== SEA4 (SEH-associated protein 4) in Saccharomyces cerevisiae [P38164] ==

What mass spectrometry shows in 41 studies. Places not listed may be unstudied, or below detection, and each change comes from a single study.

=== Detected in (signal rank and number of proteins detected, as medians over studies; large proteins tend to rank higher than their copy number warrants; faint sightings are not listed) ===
cultured cells — #2300 of 3800 (28 studies, middle half 2000 to 2600)

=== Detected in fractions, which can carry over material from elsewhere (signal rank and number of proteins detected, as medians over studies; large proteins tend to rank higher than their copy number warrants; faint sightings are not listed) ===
cultured cells, vacuoles — #460 of 1600 (2 studies, 310 to 600)
cultured cells, crude membranes — #870 of 3500 (1 study)
cultured cells, vacuolar membrane — #760 of 2600 (1 study)
cultured cells, chromatin — #1200 of 4300 (2 studies, 1100 to 1200)

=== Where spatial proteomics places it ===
vacuole — yeast cells

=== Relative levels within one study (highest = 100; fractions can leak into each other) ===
fractions of cultured cells: ER membranes, Rtn1 immunoisolation 100, crude membranes 73, carbonate-washed membranes 56, whole 38

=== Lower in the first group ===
desiccated and rehydrated soluble fraction vs total lysate, in clarified lysate of Saccharomyces cerevisiae BY4742 cells from log-phase culture: 2-fold (n=3)

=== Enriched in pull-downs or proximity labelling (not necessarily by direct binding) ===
Pwp2-GFP pull-down vs GFP alone, both with empty vector, in GFP-Trap pull-downs from baker's yeast cells: 2.2-fold (n=4)
Pwp2-GFP pull-down vs GFP alone, both with b2-DHFR clogger induced, in GFP-Trap pull-downs from baker's yeast cells: 3.1-fold (n=4)
Utp18-GFP pull-down vs GFP alone, both with b2-DHFR clogger induced, in GFP-Trap pull-downs from baker's yeast cells: 2.4-fold (n=4)
EWS::FLI1-expressing cells vs empty plasmid cells, anti-EWSR1 pull-down, in anti-EWSR1 immunoprecipitates from Saccharomyces cerevisiae cells: 2.5-fold (n=3)

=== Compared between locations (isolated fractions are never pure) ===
Elo3-isolated ER membranes vs whole cell lysate, in Saccharomyces cerevisiae cells expressing Elo3 bait grown in SCD complete medium: 1.3-fold higher (n=3)
Rtn1-isolated ER membranes vs whole cell lysate, in Saccharomyces cerevisiae cells expressing Rtn1 bait grown in SCD complete medium: 1.3-fold higher (n=3)

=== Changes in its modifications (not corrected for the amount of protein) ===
S123 phosphorylation (P38164): rapamycin for 1 h vs untreated, in npr1 deletion cells, in Saccharomyces cerevisiae cells grown in synthetic dextrose complete medium: 2.8-fold higher (n=3)
S123 phosphorylation (P38164): heat shock vs exponential growth, both untreated, in Saccharomyces cerevisiae cells grown in SD medium: quantified only in heat shock untreated (n=3)
S123 phosphorylation (P38164): starvation vs exponential growth, in Saccharomyces cerevisiae BY4741 cells: 5.3-fold higher (n=2)
S136 phosphorylation (P38164): 8 days of starvation vs exponential growth, both untreated, in Saccharomyces cerevisiae cells grown in SD medium: quantified only in day 8 untreated (n=3)
S136 phosphorylation (P38164): nitrogen starvation vs exponential growth, wild type, in Saccharomyces cerevisiae wild-type cells grown in synthetic dextrose complete medium: 1.7-fold higher (n=6)
S895 phosphorylation (P38164): nitrogen starvation vs exponential growth, wild type, in Saccharomyces cerevisiae wild-type cells grown in synthetic dextrose complete medium: 1.7-fold higher (n=6)
S901 phosphorylation (P38164): nitrogen starvation vs exponential growth, wild type, in Saccharomyces cerevisiae wild-type cells grown in synthetic dextrose complete medium: 1.6-fold lower (n=6)